# Metallothionein-3 (Mt3), Mus musculus [P28184]

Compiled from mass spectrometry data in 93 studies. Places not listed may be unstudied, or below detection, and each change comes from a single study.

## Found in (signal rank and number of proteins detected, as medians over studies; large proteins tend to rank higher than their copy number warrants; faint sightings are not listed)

  spinal cord  rank 340 of 5400 (2 studies, 190 to 490)
  brain endothelial cells  rank 360 of 4300 (3 studies, 330 to 740)
  brain interstitial fluid  rank 140 of 510 (1 study)
  circle of Willis  rank 470 of 4000 (1 study)
  cortical GFP-negative cells  rank 560 of 4700 (1 study)
  cerebrospinal fluid  rank 360 of 1600 (2 studies, 240 to 480)
  osteoclasts  rank 540 of 3400 (1 study)
  embryonic cerebral cortex  rank 810 of 5300 (1 study)
  cerebral cortex  rank 920 of 6600 (9 studies, middle half 740 to 1900)
  hippocampus  rank 800 of 4000 (21 studies, middle half 380 to 1400)
  forebrain  rank 560 of 1800 (1 study)
  hypothalamus  rank 960 of 4400 (4 studies, 91 to 4300)
  right atrium  rank 1400 of 5500 (1 study)
  cortical cultures  rank 1300 of 4200 (1 study)
  neural stem cells  rank 1300 of 4000 (1 study)
  corpus callosum  rank 1400 of 5100 (2 studies, 100 to 2800)
  ventral tegmental area  rank 1200 of 3200 (1 study)
  cortex  rank 1000 of 2100 (2 studies)
  brain  rank 1600 of 5100 (22 studies, middle half 620 to 2200)
  cortical cultures (Mus musculus with Human alphaherpesvirus 1)  rank 1500 of 4100 (1 study)
  cochlea  rank 870 of 1300 (1 study)
  hippocampal neurons  rank 2600 of 8000 (1 study)
  left atrium  rank 2300 of 5500 (1 study)
  hippocampal graft (Homo sapiens with Mus musculus)  rank 2800 of 7600 (1 study)
  prefrontal cortex  rank 2400 of 5600 (4 studies, 660 to 2900)
  GT1-7 cells  rank 2100 of 3700 (1 study)
  spinal cord neural stem cells  rank 2800 of 5400 (1 study)
  cytotoxic T cells  rank 3000 of 6000 (1 study)
  cortical astrocytes  rank 3200 of 6500 (1 study)
  T cells  rank 4000 of 7400 (1 study)
  spinal cord stem cell cultures  rank 3300 of 4900 (1 study)
  dorsal root ganglion  rank 4100 of 7600 (2 studies, 2400 to 5800)
  cortical neurons  rank 4400 of 8600 (1 study)

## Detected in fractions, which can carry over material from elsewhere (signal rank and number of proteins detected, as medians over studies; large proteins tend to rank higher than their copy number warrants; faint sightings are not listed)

  inferior colliculus, synaptosome-enriched P2 fraction  rank 1000 of 4700 (1 study)

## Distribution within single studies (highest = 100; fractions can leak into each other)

  right atrium 100, left atrium 45, left ventricle 3, right ventricle 2
  telencephalon 100, cerebellum 58, lung 50, spleen 44, down to liver 33
  microglia 100
  hippocampus 100, cerebral cortex 72, cerebellum 43

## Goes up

  4 weeks vs 1 week of age — brain of C57BL/6J mice — 2.4x (n=9)
  FOXK1 overexpression vs empty vector, both activated with CD3/CD28 for 24 h — primary CD4+ T cells from mice transduced with a Foxk1 vector vs primary CD4+ T cells from mice transduced with an empty vector — 2.2x (n=4)
  CD3/CD28 activation for 24 h vs non-stimulated, empty vector — primary CD4+ T cells from mice transduced with an empty vector — 2x (n=4)
  CD3/CD28 activation for 48 h vs non-stimulated, empty vector — primary CD4+ T cells from mice transduced with an empty vector — 17x (n=4)
  Dot1l knockout vs wild type — mouse CD8 T cells activated and expanded in culture for 8 days — quantified only in Dot1l KO (n=4)
  oxaliplatin (50 uM, 48 h) vs vehicle — cultured dorsal root ganglion explants of adult wild-type mice — 3.6x (n=4)
  Yamanaka factor induction (i4F-NES) vs control — cortex of E15.5 mouse embryos — 2.5x (n=4)
  NHWD870 (4 mg/kg, 3 weeks) vs untreated — testis of six-week-old male C57 mice — 1.5x (n=3)

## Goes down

  IRE1 knockout vs wild type — murine T cells — 1.6x (n=3)

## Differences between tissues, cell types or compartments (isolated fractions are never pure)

  brain capillary fraction vs whole brain lysate — Mus musculus — quantified only in whole brain (n=4)
  isolated brain endothelial cells vs full brain tissue — Mus musculus — 4.1x lower (n=4)
  left atrium vs left ventricle — heart tissue of mice — 13x higher (n=3)
  right atrium vs right ventricle — heart tissue of mice — 41x higher (n=3)